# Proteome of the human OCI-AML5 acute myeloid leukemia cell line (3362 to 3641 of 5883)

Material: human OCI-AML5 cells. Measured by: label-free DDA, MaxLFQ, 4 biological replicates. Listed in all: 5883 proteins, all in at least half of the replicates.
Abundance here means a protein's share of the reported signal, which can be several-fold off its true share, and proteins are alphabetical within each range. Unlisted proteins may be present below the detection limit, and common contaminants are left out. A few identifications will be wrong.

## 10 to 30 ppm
ABCD1 – ATP-binding cassette sub-family D member 1
AGMAT – Guanidino acid hydrolase, mitochondrial
AGPAT3 – 1-acyl-sn-glycerol-3-phosphate acyltransferase gamma
AGPAT5 – 1-acyl-sn-glycerol-3-phosphate acyltransferase epsilon
AGTRAP – Type-1 angiotensin II receptor-associated protein
AK6 – Adenylate kinase isoenzyme 6
AKAP13 – A-kinase anchor protein 13
ALDH3A2 – Aldehyde dehydrogenase family 3 member A2
ALKBH5 – RNA demethylase ALKBH5
ALS2 – Alsin
ANAPC5 – Anaphase-promoting complex subunit 5
ANKRD13A – Ankyrin repeat domain-containing protein 13A
ARFGAP3 – ADP-ribosylation factor GTPase-activating protein 3
ARL6IP4 – ADP-ribosylation factor-like protein 6-interacting protein 4
ARMT1 – Damage-control phosphatase ARMT1
ARRDC1 – Arrestin domain-containing protein 1
ASMTL – Probable bifunctional dTTP/UTP pyrophosphatase/methyltransferase protein
ATAD2B – ATPase family AAA domain-containing protein 2B
ATP11C – Phospholipid-transporting ATPase IG
ATP2B1 – Plasma membrane calcium-transporting ATPase 1
AURKB – Aurora kinase B
BCAP29 – B-cell receptor-associated protein 29
BLVRA – Biliverdin reductase A
BRPF1 – Peregrin
C19orf25 – UPF0449 protein C19orf25
CAMK2G – Calcium/calmodulin-dependent protein kinase type II subunit gamma
CAMSAP1 – Calmodulin-regulated spectrin-associated protein 1
CCNA2 – Cyclin-A2
CCZ1/CCZ1B – Vacuolar fusion protein CCZ1 homolog
CDAN1 – Codanin-1
CDC16 – Cell division cycle protein 16 homolog
CDC23 – Cell division cycle protein 23 homolog
CENPV – Centromere protein V
CEP350 – Centrosome-associated protein 350
CEP43 – Centrosomal protein 43
CFDP1 – Craniofacial development protein 1
CHCHD5 – Coiled-coil-helix-coiled-coil-helix domain-containing protein 5
CHD8 – Chromodomain-helicase-DNA-binding protein 8
CHMP1B – Charged multivesicular body protein 1b
CIT – Citron Rho-interacting kinase
CLCC1 – Chloride channel CLIC-like protein 1
CMPK2 – UMP-CMP kinase 2, mitochondrial
CNOT10 – CCR4-NOT transcription complex subunit 10
CNOT11 – CCR4-NOT transcription complex subunit 11
COA3 – Cytochrome c oxidase assembly factor 3 homolog, mitochondrial
COG2 – Conserved oligomeric Golgi complex subunit 2
COG7 – Conserved oligomeric Golgi complex subunit 7
COMMD1 – COMM domain-containing protein 1
COMMD5 – COMM domain-containing protein 5
COX20 – Cytochrome c oxidase assembly protein COX20, mitochondrial
CRAT – Carnitine O-acetyltransferase
CYP51A1 – Lanosterol 14-alpha demethylase
DAGLB – Diacylglycerol lipase-beta
DBT – Lipoamide acyltransferase component of branched-chain alpha-keto acid dehydrogenase complex, mitochondrial
DDHD2 – Triacylglycerol hydrolase DDHD2
DDX31 – ATP-dependent DNA helicase DDX31
DDX49 – Probable ATP-dependent RNA helicase DDX49
DERL1 – Derlin-1
DHRS7B – Dehydrogenase/reductase SDR family member 7B
DHRS9 – Dehydrogenase/reductase SDR family member 9
DIPK2A – Divergent protein kinase domain 2A
DLG1 – Disks large homolog 1
DLGAP5 – Disks large-associated protein 5
DNAJA4 – DnaJ homolog subfamily A member 4
DNAJC17 – DnaJ homolog subfamily C member 17
DNAJC19 – Mitochondrial import inner membrane translocase subunit TIM14
DNTTIP1 – Deoxynucleotidyltransferase terminal-interacting protein 1
DPEP1 – Dipeptidase 1
DPM3 – Dolichol-phosphate mannosyltransferase subunit 3
DSC2 – Desmocollin-2
DTD1 – D-aminoacyl-tRNA deacylase 1
DYNC1LI2 – Cytoplasmic dynein 1 light intermediate chain 2
EED – Polycomb protein EED
EIF1AD – Probable RNA-binding protein EIF1AD
EIPR1 – EARP and GARP complex-interacting protein 1
ELL – RNA polymerase II elongation factor ELL
ELP5 – Elongator complex protein 5
EMC2 – ER membrane protein complex subunit 2
EMSY – BRCA2-interacting transcriptional repressor EMSY
ERAL1 – GTPase Era, mitochondrial
EXOSC1 – Exosome complex component CSL4
F11R – Junctional adhesion molecule A
FAM91A1 – Protein FAM91A1
FAR1 – Fatty acyl-CoA reductase 1
FBXO30 – F-box only protein 30
FBXO6 – F-box only protein 6
FHIP2A – FHF complex subunit HOOK interacting protein 2A
FHL1 – Four and a half LIM domains protein 1
FXR2 – RNA-binding protein FXR2
GATD1 – Glutamine amidotransferase-like class 1 domain-containing protein 1
GGA1 – ADP-ribosylation factor-binding protein GGA1
GGA3 – ADP-ribosylation factor-binding protein GGA3
GINS4 – DNA replication complex GINS protein SLD5
GLIPR2 – Golgi-associated plant pathogenesis-related protein 1
GM2A – Ganglioside GM2 activator
GOSR1 – Golgi SNAP receptor complex member 1
GPATCH8 – G patch domain-containing protein 8
GRAMD4 – GRAM domain-containing protein 4
GRB10 – Growth factor receptor-bound protein 10
GTF2E1 – General transcription factor IIE subunit 1
HARS2 – Histidine--tRNA ligase, mitochondrial
HAUS6 – HAUS augmin-like complex subunit 6
HDDC3 – Guanosine-3',5'-bis(diphosphate) 3'-pyrophosphohydrolase MESH1
HIKESHI – Protein Hikeshi
HMGCL – Hydroxymethylglutaryl-CoA lyase, mitochondrial
HS2ST1 – Heparan sulfate 2-O-sulfotransferase 1
HSBP1 – Heat shock factor-binding protein 1
IFITM2 – Interferon-induced transmembrane protein 2
IL17RA – Interleukin-17 receptor A
INTS14 – Integrator complex subunit 14
IRGQ – Immunity-related GTPase family Q protein
IRS2 – Insulin receptor substrate 2
ISCU – Iron-sulfur cluster assembly enzyme ISCU
ISOC2 – Isochorismatase domain-containing protein 2
ITCH – E3 ubiquitin-protein ligase Itchy homolog
ITGA6 – Integrin alpha-6
ITPR2 – Inositol 1,4,5-trisphosphate-gated calcium channel ITPR2
JMJD6 – Bifunctional arginine demethylase and lysyl-hydroxylase JMJD6
KDM2A – Lysine-specific demethylase 2A
KGD4 – Alpha-ketoglutarate dehydrogenase component 4
KIAA0930 – Uncharacterized protein KIAA0930
KIAA2013 – Uncharacterized protein KIAA2013
KIF20A – Kinesin-like protein KIF20A
KLHL6 – Kelch-like protein 6
L2HGDH – L-2-hydroxyglutarate dehydrogenase, mitochondrial
LACTB – Serine beta-lactamase-like protein LACTB, mitochondrial
LIPA – Lysosomal acid lipase/cholesteryl ester hydrolase
LLPH – Protein LLP homolog
LRWD1 – Leucine-rich repeat and WD repeat-containing protein 1
LYSMD2 – LysM and putative peptidoglycan-binding domain-containing protein 2
MAN2A1 – Alpha-mannosidase 2
MAP3K7 – Mitogen-activated protein kinase kinase kinase 7
MAPRE2 – Microtubule-associated protein RP/EB family member 2
MAZ – Myc-associated zinc finger protein
MBLAC2 – Acyl-coenzyme A thioesterase MBLAC2
MCAT – Malonyl-CoA-acyl carrier protein transacylase, mitochondrial
MCM3AP – Germinal-center associated nuclear protein
MCRIP1 – Mapk-regulated corepressor-interacting protein 1
MCU – Calcium uniporter protein, mitochondrial
METTL26 – Methyltransferase-like 26
MGAT2 – Alpha-1,6-mannosyl-glycoprotein 2-beta-N-acetylglucosaminyltransferase
MGST2 – Microsomal glutathione S-transferase 2
MIDEAS – Mitotic deacetylase-associated SANT domain protein
MORC2 – ATPase MORC2
MPHOSPH8 – M-phase phosphoprotein 8
MRM3 – rRNA methyltransferase 3, mitochondrial
MRPL18 – Large ribosomal subunit protein uL18m
MRPL20 – Large ribosomal subunit protein bL20m
MRPL40 – Large ribosomal subunit protein mL40
MRPL42 – Large ribosomal subunit protein mL42
MRPL48 – Large ribosomal subunit protein mL48
MRPS24 – Small ribosomal subunit protein uS3m
MSH3 – DNA mismatch repair protein Msh3
MSI2 – RNA-binding protein Musashi homolog 2
MT-CO1 – Cytochrome c oxidase subunit 1
MYD88 – Myeloid differentiation primary response protein MyD88
NACC1 – Nucleus accumbens-associated protein 1
NADSYN1 – Glutamine-dependent NAD(+) synthetase
NARS2 – Asparaginyl-tRNA synthetase
NCAPG2 – Condensin-2 complex subunit G2
NDC1 – Nucleoporin NDC1
NDUFA3 – NADH dehydrogenase [ubiquinone] 1 alpha subcomplex subunit 3
NDUFAF7 – Protein arginine methyltransferase NDUFAF7, mitochondrial
NDUFB8 – NADH dehydrogenase [ubiquinone] 1 beta subcomplex subunit 8, mitochondrial
NECAP2 – Adaptin ear-binding coat-associated protein 2
NFKBIB – NF-kappa-B inhibitor beta
NFU1 – NFU1 iron-sulfur cluster scaffold homolog, mitochondrial
NHLRC2 – NHL repeat-containing protein 2
NOP10 – H/ACA ribonucleoprotein complex subunit 3
NSD2 – Histone-lysine N-methyltransferase NSD2
NUDT16L1 – Tudor-interacting repair regulator protein
NUDT9 – ADP-ribose pyrophosphatase, mitochondrial
OARD1 – ADP-ribose glycohydrolase OARD1
ORC4 – Origin recognition complex subunit 4
PATL1 – Protein PAT1 homolog 1
PAXBP1 – PAX3- and PAX7-binding protein 1
PCCA – Propionyl-CoA carboxylase alpha chain, mitochondrial
PCLAF – PCNA-associated factor
PCYOX1 – Prenylcysteine oxidase 1
PEF1 – Peflin
PEX11B – Peroxisomal membrane protein 11B
PI4KB – Phosphatidylinositol 4-kinase beta
PLCB3 – 1-phosphatidylinositol 4,5-bisphosphate phosphodiesterase beta-3
PLD1 – Phospholipase D1
PNKD – Probable thioesterase PNKD
PODXL – Podocalyxin
POM121 – Nuclear envelope pore membrane protein POM 121
POMP – Proteasome maturation protein
PPOX – Protoporphyrinogen oxidase
PPP2R5C – Serine/threonine-protein phosphatase 2A 56 kDa regulatory subunit gamma isoform
PPP4R3B – Serine/threonine-protein phosphatase 4 regulatory subunit 3B
PRKACA – cAMP-dependent protein kinase catalytic subunit alpha
PSTPIP1 – Proline-serine-threonine phosphatase-interacting protein 1
PTGR3 – Prostaglandin reductase 3
PTP4A2 – Protein tyrosine phosphatase type IVA 2
PTPRJ – Receptor-type tyrosine-protein phosphatase eta
RAD18 – E3 ubiquitin-protein ligase RAD18
RAF1 – RAF proto-oncogene serine/threonine-protein kinase
RAPGEF6 – Rap guanine nucleotide exchange factor 6
RDH13 – Retinol dehydrogenase 13
REXO4 – RNA exonuclease 4
RFLNB – Refilin-B
RFT1 – Man(5)GlcNAc(2)-PP-dolichol translocation protein RFT1
RGS18 – Regulator of G-protein signaling 18
RILPL2 – RILP-like protein 2
RIMOC1 – RAB7A-interacting MON1-CCZ1 complex subunit 1
RNASEL – 2-5A-dependent ribonuclease
RNGTT – mRNA-capping enzyme
RPF1 – Ribosome production factor 1
RPL26L1 – Ribosomal protein uL24-like
RPP40 – Ribonuclease P protein subunit p40
RPTOR – Regulatory-associated protein of mTOR
RRAGC – Ras-related GTP-binding protein C
RRM2B – Ribonucleoside-diphosphate reductase subunit M2 B
RSBN1L – Lysine-specific demethylase RSBN1L
SAP130 – Histone deacetylase complex subunit SAP130
SDE2 – Splicing regulator SDE2
SDF4 – 45 kDa calcium-binding protein
SDHC – Succinate dehydrogenase cytochrome b560 subunit, mitochondrial
SEPTIN8 – Septin-8
SHKBP1 – SH3KBP1-binding protein 1
SLAIN2 – SLAIN motif-containing protein 2
SLBP – Histone RNA hairpin-binding protein
SLC2A1 – Solute carrier family 2, facilitated glucose transporter member 1
SLC39A14 – Metal cation symporter ZIP14
SLC7A1 – High affinity cationic amino acid transporter 1
SLU7 – Pre-mRNA-splicing factor SLU7
SMG1 – Serine/threonine-protein kinase SMG1
SMYD5 – Protein-lysine N-trimethyltransferase SMYD5
SNX18 – Sorting nexin-18
SP1 – Transcription factor Sp1
SPAG5 – Sperm-associated antigen 5
SPI1 – Transcription factor PU.1
SPIN1 – Spindlin-1
SPTLC2 – Serine palmitoyltransferase 2
SRFBP1 – Serum response factor-binding protein 1
STK24 – Serine/threonine-protein kinase 24
STK38 – Serine/threonine-protein kinase 38
SYAP1 – Synapse-associated protein 1
SYNRG – Synergin gamma
TAF4 – Transcription initiation factor TFIID subunit 4
TBC1D1 – TBC1 domain family member 1
TBC1D22A – TBC1 domain family member 22A
TBC1D23 – TBC1 domain family member 23
TCF3 – Transcription factor E2-alpha
TIMM21 – Mitochondrial import inner membrane translocase subunit Tim21
TIMM23/TIMM23B – Mitochondrial import inner membrane translocase subunit Tim23
TLE4 – Transducin-like enhancer protein 4
TMEM192 – Transmembrane protein 192
TMEM30A – Cell cycle control protein 50A
TOM1 – Target of Myb1 membrane trafficking protein
TOR1A – Torsin-1A
TOX4 – TOX high mobility group box family member 4
TRAF3IP3 – TRAF3-interacting JNK-activating modulator
TRAFD1 – TRAF-type zinc finger domain-containing protein 1
TRAPPC12 – Trafficking protein particle complex subunit 12
TRIM21 – E3 ubiquitin-protein ligase TRIM21
TRIM56 – E3 ubiquitin-protein ligase TRIM56
TRMT61A – tRNA (adenine(58)-N(1))-methyltransferase catalytic subunit TRMT61A
TTC17 – Tetratricopeptide repeat protein 17
UBE2C – Ubiquitin-conjugating enzyme E2 C
UBE2D1/UBE2D4 – Ubiquitin-conjugating enzyme E2 D1
UBE2Z – Ubiquitin-conjugating enzyme E2 Z
UBFD1 – Ubiquitin domain-containing protein UBFD1
UBXN6 – UBX domain-containing protein 6
UNC93B1 – Protein unc-93 homolog B1
UPF3B – Regulator of nonsense transcripts 3B
VAMP3 – Vesicle-associated membrane protein 3
WASH3P/WASH2P/WASHC1 – Putative WAS protein family homolog 3
WDR4 – tRNA (guanine-N(7)-)-methyltransferase non-catalytic subunit WDR4
XPO6 – Exportin-6
YTHDC2 – 3'-5' RNA helicase YTHDC2
YTHDF1 – YTH domain-containing family protein 1
ZCCHC3 – Zinc finger CCHC domain-containing protein 3
ZMIZ1 – Zinc finger MIZ domain-containing protein 1
ZMYM2 – Zinc finger MYM-type protein 2
ZNF451 – E3 SUMO-protein ligase ZNF451
ZNF516 – Zinc finger protein 516
ZNG1B – Zinc-regulated GTPase metalloprotein activator 1B
ZNHIT2 – Zinc finger HIT domain-containing protein 2